Zymomonas mobilis ZMO0819 (UDP-glucose 6-dehydrogenase)

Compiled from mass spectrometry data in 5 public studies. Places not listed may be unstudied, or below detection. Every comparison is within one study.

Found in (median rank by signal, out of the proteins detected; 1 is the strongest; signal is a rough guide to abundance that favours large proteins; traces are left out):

- cultured cells | #280 of 1500 (5 studies, 230 to 420)

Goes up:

- cellobiose-adapted growth vs glucose growth — extracellular fraction (culture supernatant) of Zymomonas mobilis ZM4 expressing Caulobacter crescentus glycosyl hydrolase GH3 — 2.3× (n=3)
- sucrose-adapted growth vs glucose growth — extracellular fraction (culture supernatant) of Zymomonas mobilis ZM4 expressing Caulobacter crescentus glycosyl hydrolase GH3 — 2.7× (n=3)
- 0.1 M isobutanol vs untreated minimal medium — Zymomonas mobilis ZM4 cultures grown anaerobically — 1.6× (n=4)
- 0.15 M isobutanol vs untreated minimal medium — Zymomonas mobilis ZM4 cultures grown anaerobically — 3.1× (n=4)

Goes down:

- 50% hydrolysate vs minimal medium — Zymomonas mobilis ZM4 cultures grown anaerobically — 1.5× (n=3)
- 100% hydrolysate vs minimal medium — Zymomonas mobilis ZM4 cultures grown anaerobically — 2.1× (n=3)